**Homo sapiens CMKLR1 – Chemerin-like receptor 1 [Q99788]**

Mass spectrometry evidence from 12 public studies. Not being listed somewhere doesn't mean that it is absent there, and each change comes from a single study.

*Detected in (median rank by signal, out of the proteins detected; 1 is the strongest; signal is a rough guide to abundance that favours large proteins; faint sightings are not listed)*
• iPSC-derived microglia  no. 2600 of 5000 (2 studies, 1300 to 3900)
• microglia  no. 3200 of 7200 (1 study)
• monocyte-derived macrophages  no. 2800 of 5000 (2 studies, 1700 to 3900)
• synovial membrane  no. 3900 of 7000 (1 study)
• iPSC-derived macrophages  no. 4700 of 9100 (1 study)
• thoracic aorta  no. 4500 of 6800 (1 study)
• lentoid bodies  no. 6000 of 8700 (1 study)

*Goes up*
• laminar shear stress vs static — human umbilical vein endothelial cells (HUVEC) cultured under flow or static conditions — 5.1× (n=4)
• laminar vs oscillatory shear stress — human umbilical vein endothelial cells (HUVEC) cultured under flow or static conditions — 4.7× (n=4)

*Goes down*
• 10 µM TBBPA vs DMSO (8 days) — in vitro differentiated human SGBS adipocytes — 1.9× (n=4)
• 10 µM TCBPA vs DMSO (8 days) — in vitro differentiated human SGBS adipocytes — 1.8× (n=4)

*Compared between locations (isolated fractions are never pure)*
• RS4;11 B-ALL cells vs EBV B lymphoblastoid cells — Homo sapiens cell surface — quantified only in EBV B cells (n=3)